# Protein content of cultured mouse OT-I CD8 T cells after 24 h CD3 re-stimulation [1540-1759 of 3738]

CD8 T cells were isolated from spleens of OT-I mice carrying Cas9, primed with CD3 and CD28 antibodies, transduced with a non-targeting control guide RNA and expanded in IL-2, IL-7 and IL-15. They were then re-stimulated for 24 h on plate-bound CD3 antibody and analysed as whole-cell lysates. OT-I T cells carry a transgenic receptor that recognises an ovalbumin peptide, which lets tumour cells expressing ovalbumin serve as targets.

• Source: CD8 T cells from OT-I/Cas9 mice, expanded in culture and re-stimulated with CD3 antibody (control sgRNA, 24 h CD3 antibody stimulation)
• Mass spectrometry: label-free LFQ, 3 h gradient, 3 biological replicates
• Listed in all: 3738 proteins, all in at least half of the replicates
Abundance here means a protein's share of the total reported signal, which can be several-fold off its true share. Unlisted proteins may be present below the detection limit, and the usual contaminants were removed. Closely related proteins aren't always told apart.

Gene	Protein name	Share (ppm)	Found in
Ak3	GTP:AMP phosphotransferase AK3, mitochondrial	53	3/3
Rab6a	Ras-related protein Rab-6A	53	3/3
Dync1i2	Cytoplasmic dynein 1 intermediate chain 2	53	3/3
Snap29	Synaptosomal-associated protein 29	53	3/3
Pum3	Pumilio homolog 3	53	3/3
Ndrg1	Protein NDRG1	53	3/3
Mrps26	Small ribosomal subunit protein mS26	53	3/3
Itpr1	Inositol 1,4,5-trisphosphate-gated calcium channel ITPR1	53	2/3
Txndc9	Thioredoxin domain-containing protein 9	53	3/3
Syf2	Pre-mRNA-splicing factor SYF2	52	3/3
Ak4	Adenylate kinase 4, mitochondrial	52	3/3
Dcps	m7GpppX diphosphatase	52	3/3
Npepps	Puromycin-sensitive aminopeptidase	52	3/3
Znf207	BUB3-interacting and GLEBS motif-containing protein ZNF207	52	3/3
Mogs	Mannosyl-oligosaccharide glucosidase	52	3/3
Naa25	N-alpha-acetyltransferase 25, NatB auxiliary subunit	52	3/3
Itsn2	Intersectin-2	52	3/3
Thyn1	Thymocyte nuclear protein 1	52	3/3
Drg1	Developmentally-regulated GTP-binding protein 1	52	3/3
Ptpn23	Tyrosine-protein phosphatase non-receptor type 23	52	3/3
Rab21	Ras-related protein Rab-21	51	3/3
Lpp	Lipoma-preferred partner homolog	51	3/3
Exosc8	Exosome complex component RRP43	51	3/3
Ubxn4	UBX domain-containing protein 4	51	3/3
Ddi2	Protein DDI1 homolog 2	51	3/3
Ppih	Peptidyl-prolyl cis-trans isomerase H	51	3/3
Coro7	Coronin-7	51	3/3
Pum2	Pumilio homolog 2	51	3/3
Oat	Ornithine aminotransferase, mitochondrial	51	3/3
Trim25	E3 ubiquitin/ISG15 ligase TRIM25	51	3/3
Noc3l	Nucleolar complex protein 3 homolog	50	3/3
Ube2k	Ubiquitin-conjugating enzyme E2 K	50	3/3
Faf1	FAS-associated factor 1	50	3/3
Thop1	Thimet oligopeptidase	50	3/3
Rfc4	Replication factor C subunit 4	50	3/3
Clpx	ATP-dependent clpX-like chaperone, mitochondrial	50	3/3
Cdkn1a	Cyclin-dependent kinase inhibitor 1	50	3/3
Gphn	Gephyrin	50	3/3
Pc	Pyruvate carboxylase, mitochondrial	50	3/3
Vdac3	Non-selective voltage-gated ion channel VDAC3	50	3/3
Cdc73	Parafibromin	50	3/3
Eppk1	Epiplakin	50	3/3
Zc3h18	Zinc finger CCCH domain-containing protein 18	49	3/3
Eif4g3	Eukaryotic translation initiation factor 4 gamma 3	49	3/3
Tnip1	TNFAIP3-interacting protein 1	49	3/3
Srsf4	Serine/arginine-rich splicing factor 4	49	3/3
Mrps16	Small ribosomal subunit protein bS16m	49	3/3
Ap2a1	AP-2 complex subunit alpha-1	49	3/3
Pgp	Glycerol-3-phosphate phosphatase	49	3/3
Mta1	Metastasis-associated protein MTA1	49	3/3
Pgrmc1	Membrane-associated progesterone receptor component 1	49	3/3
Cul3	Cullin-3	49	3/3
Hsd17b4	Peroxisomal multifunctional enzyme type 2	49	3/3
Marcks	Myristoylated alanine-rich C-kinase substrate	49	2/3
Myo1f	Unconventional myosin-If	49	3/3
Gga1	ADP-ribosylation factor-binding protein GGA1	48	3/3
Ppp4r2	Serine/threonine-protein phosphatase 4 regulatory subunit 2	48	3/3
Lsm12	Protein LSM12	48	3/3
Odf2l	Protein BCAP	48	3/3
Unc13d	Protein unc-13 homolog D	48	3/3
Ddx52	Probable ATP-dependent RNA helicase DDX52	48	3/3
Nol8	Nucleolar protein 8	48	3/3
Rabep1	Rab GTPase-binding effector protein 1	48	3/3
Chchd4	Mitochondrial intermembrane space import and assembly protein 40	48	3/3
Zmpste24	CAAX prenyl protease 1 homolog	48	3/3
Aak1	AP2-associated protein kinase 1	47	3/3
Ubl4a	Ubiquitin-like protein 4A	47	3/3
Rela	Transcription factor p65	47	3/3
Ddx54	ATP-dependent RNA helicase DDX54	47	3/3
Cetn2	Centrin-2	47	3/3
Nol6	Nucleolar protein 6	47	3/3
Gcc2	GRIP and coiled-coil domain-containing protein 2	47	3/3
Cbr1	Carbonyl reductase [NADPH] 1	46	3/3
Kif4	Chromosome-associated kinesin KIF4	46	3/3
Wapl	Wings apart-like protein homolog	46	3/3
Gtf2b	Transcription initiation factor IIB	46	3/3
Ap2m1	AP-2 complex subunit mu	46	3/3
Psmd5	26S proteasome non-ATPase regulatory subunit 5	46	3/3
Ppme1	Protein phosphatase methylesterase 1	46	3/3
Polr2e	DNA-directed RNA polymerases I, II, and III subunit RPABC1	46	3/3
Pus7	Pseudouridylate synthase 7 homolog	46	3/3
Ndufs4	NADH dehydrogenase [ubiquinone] iron-sulfur protein 4, mitochondrial	46	3/3
Mtatp8	ATP synthase F(0) complex subunit 8	46	3/3
Slu7	Pre-mRNA-splicing factor SLU7	46	3/3
Itpa	Inosine triphosphate pyrophosphatase	46	3/3
Cyfip2/Cyfip1	Cytoplasmic FMR1-interacting protein 2	45	3/3
Eif2b2	Translation initiation factor eIF2B subunit beta	45	3/3
Ppp6r3	Serine/threonine-protein phosphatase 6 regulatory subunit 3	45	3/3
Aprt	Adenine phosphoribosyltransferase	45	3/3
Rtf1	RNA polymerase-associated protein RTF1 homolog	45	3/3
Cyb5b	Cytochrome b5 type B	45	3/3
Rcn1	Reticulocalbin-1	45	3/3
Igbp1	Immunoglobulin-binding protein 1	45	3/3
Trnt1	CCA tRNA nucleotidyltransferase 1, mitochondrial	45	3/3
Mlkl	Mixed lineage kinase domain-like protein	45	3/3
Gripap1	GRIP1-associated protein 1	45	3/3
Ube4b	Ubiquitin conjugation factor E4 B	45	3/3
Elac2	Zinc phosphodiesterase ELAC protein 2	45	3/3
Larp4b	La-related protein 4B	45	3/3
Wdr55	WD repeat-containing protein 55	45	3/3
Nsdhl	Sterol-4-alpha-carboxylate 3-dehydrogenase, decarboxylating	45	3/3
Gigyf2	GRB10-interacting GYF protein 2	45	3/3
Pds5b	Sister chromatid cohesion protein PDS5 homolog B	44	3/3
Rbm5	RNA-binding protein 5	44	3/3
Pno1	RNA-binding protein PNO1	44	3/3
Kri1	Protein KRI1 homolog	44	3/3
Tbl3	Transducin beta-like protein 3	44	3/3
Mcts1	Malignant T-cell-amplified sequence 1	44	3/3
Card11	Caspase recruitment domain-containing protein 11	44	3/3
Mesd	LRP chaperone MESD	44	3/3
Ngdn	Neuroguidin	44	3/3
Uba6	Ubiquitin-like modifier-activating enzyme 6	44	3/3
Gfm1	Elongation factor G, mitochondrial	44	3/3
Hirip3	HIRA-interacting protein 3	44	3/3
Mapkapk2	MAP kinase-activated protein kinase 2	44	3/3
Cops4	COP9 signalosome complex subunit 4	43	3/3
Oxct1	Succinyl-CoA:3-ketoacid coenzyme A transferase 1, mitochondrial	43	3/3
Polr1d	DNA-directed RNA polymerases I and III subunit RPAC2	43	3/3
Impa2	Inositol monophosphatase 2	43	3/3
Tmx1	Thioredoxin-related transmembrane protein 1	43	3/3
Zc3h4	Zinc finger CCCH domain-containing protein 4	43	3/3
Mrpl11	Large ribosomal subunit protein uL11m	43	3/3
Scamp3	Secretory carrier-associated membrane protein 3	43	3/3
Dcaf13	DDB1- and CUL4-associated factor 13	43	3/3
Hnrnpll	Heterogeneous nuclear ribonucleoprotein L-like	43	3/3
Ufd1	Ubiquitin recognition factor in ER-associated degradation protein 1	43	3/3
Arih1	E3 ubiquitin-protein ligase ARIH1	43	3/3
Clpp	ATP-dependent Clp protease proteolytic subunit, mitochondrial	43	3/3
Gar1	H/ACA ribonucleoprotein complex subunit 1	43	3/3
Mov10	Putative helicase MOV-10	43	3/3
Eif3f	Eukaryotic translation initiation factor 3 subunit F	43	3/3
Fhl3	Four and a half LIM domains protein 3	43	3/3
Ppp1r10	Serine/threonine-protein phosphatase 1 regulatory subunit 10	42	3/3
Napa	Alpha-soluble NSF attachment protein	42	3/3
Wdr77	Methylosome protein WDR77	42	3/3
Ecpas	Proteasome adapter and scaffold protein ECM29	42	3/3
Akna	Microtubule organization protein AKNA	42	3/3
Selenoh	Selenoprotein H	42	3/3
Nudt21	Cleavage and polyadenylation specificity factor subunit 5	42	3/3
Ccdc86	Coiled-coil domain-containing protein 86	42	3/3
Emc8	ER membrane protein complex subunit 8	42	3/3
Gtf2e1	General transcription factor IIE subunit 1	42	3/3
Ccdc25	Coiled-coil domain-containing protein 25	42	3/3
Dohh	Deoxyhypusine hydroxylase	42	3/3
Lsm14a	Protein LSM14 homolog A	42	3/3
Xrcc6	X-ray repair cross-complementing protein 6	42	3/3
Alg9	Alpha-1,2-mannosyltransferase ALG9	42	3/3
Bola1	BolA-like protein 1	42	3/3
Tyms	Thymidylate synthase	42	3/3
Cdk4	Cyclin-dependent kinase 4	41	3/3
Znf593	Zinc finger protein 593	41	3/3
Hat1	Histone acetyltransferase type B catalytic subunit	41	3/3
Mrpl53	Large ribosomal subunit protein mL53	41	3/3
Syne2	Nesprin-2	41	3/3
Nosip	Nitric oxide synthase-interacting protein	41	3/3
Srp9	Signal recognition particle 9 kDa protein	41	3/3
Dnmt3a	DNA (cytosine-5)-methyltransferase 3A	41	3/3
Pmm2	Phosphomannomutase 2	41	3/3
Serpinb1a	Leukocyte elastase inhibitor A	41	3/3
Stxbp2	Syntaxin-binding protein 2	41	3/3
Cops3	COP9 signalosome complex subunit 3	41	3/3
Polr1c	DNA-directed RNA polymerases I and III subunit RPAC1	41	3/3
Ufc1	Ubiquitin-fold modifier-conjugating enzyme 1	41	3/3
Ccnt1	Cyclin-T1	41	3/3
Stx5	Syntaxin-5	41	3/3
Ccs	Copper chaperone for superoxide dismutase	41	3/3
Adk	Adenosine kinase	41	3/3
Znf638	Zinc finger protein 638	41	3/3
Rab2a	Ras-related protein Rab-2A	41	3/3
Adnp	Activity-dependent neuroprotector homeobox protein	41	3/3
Abcb1a	ATP-dependent translocase ABCB1	41	3/3
Guk1	Guanylate kinase	41	3/3
Anxa4	Annexin A4	41	3/3
Cyp51a1	Lanosterol 14-alpha demethylase	40	3/3
Nfkbid	NF-kappa-B inhibitor delta	40	3/3
Ccdc30	Coiled-coil domain-containing protein 30	40	2/3
Pgam5	Serine/threonine-protein phosphatase PGAM5, mitochondrial	40	3/3
Q9D937	Uncharacterized protein C11orf98 homolog	40	3/3
Ngly1	Peptide-N(4)-(N-acetyl-beta-glucosaminyl)asparagine amidase	40	3/3
Samsn1	SAM domain-containing protein SAMSN-1	40	3/3
Yy1	Transcriptional repressor protein YY1	40	3/3
Psme3ip1	PSME3-interacting protein	40	3/3
Ndufa7	NADH dehydrogenase [ubiquinone] 1 alpha subcomplex subunit 7	40	3/3
Sema4d	Semaphorin-4D	40	3/3
Isg20l2	Interferon-stimulated 20 kDa exonuclease-like 2	40	3/3
Zzef1	Zinc finger ZZ-type and EF-hand domain-containing protein 1	40	3/3
Thoc1	THO complex subunit 1	40	3/3
Cntrl	Centriolin	40	3/3
Ccdc6	Coiled-coil domain-containing protein 6	40	3/3
Nploc4	Nuclear protein localization protein 4 homolog	40	3/3
Vwa5a	von Willebrand factor A domain-containing protein 5A	40	3/3
Snap23	Synaptosomal-associated protein 23	40	3/3
Nup133	Nuclear pore complex protein Nup133	40	3/3
Rsl24d1	Probable ribosome biogenesis protein RLP24	40	3/3
Tbc1d15	TBC1 domain family member 15	40	3/3
Ada	Adenosine deaminase	40	3/3
Pold1	DNA polymerase delta catalytic subunit	40	3/3
Cyc1	Cytochrome c1, heme protein, mitochondrial	40	3/3
Riox2	Ribosomal oxygenase 2	39	3/3
Foxk1	Forkhead box protein K1	39	3/3
Csnk2b	Casein kinase II subunit beta	39	3/3
Hopx	Homeodomain-only protein	39	3/3
Eci1	Enoyl-CoA delta isomerase 1, mitochondrial	39	3/3
Srpk1	SRSF protein kinase 1	39	3/3
Rbms1	RNA-binding motif, single-stranded-interacting protein 1	39	3/3
Vamp8	Vesicle-associated membrane protein 8	39	3/3
Cd3g	T-cell surface glycoprotein CD3 gamma chain	39	3/3
Psmf1	Proteasome inhibitor PI31 subunit	39	3/3
Pmpcb	Mitochondrial-processing peptidase subunit beta	39	3/3
Nufip2	FMR1-interacting protein NUFIP2	39	3/3
Rad21	Double-strand-break repair protein rad21 homolog	39	3/3
Oga	Protein O-GlcNAcase	39	3/3
Rnaset2b/Rnaset2a	Ribonuclease T2-B	39	3/3
Eny2	Transcription and mRNA export factor ENY2	39	3/3
Gnas	Guanine nucleotide-binding protein G(s) subunit alpha isoforms short	39	3/3
Zmat2	Zinc finger matrin-type protein 2	39	3/3
Polr1e	DNA-directed RNA polymerase I subunit RPA49	39	3/3
Osbp	Oxysterol-binding protein 1	39	3/3
Txndc12	Thioredoxin domain-containing protein 12	39	3/3
Pitpnb	Phosphatidylinositol transfer protein beta isoform	38	3/3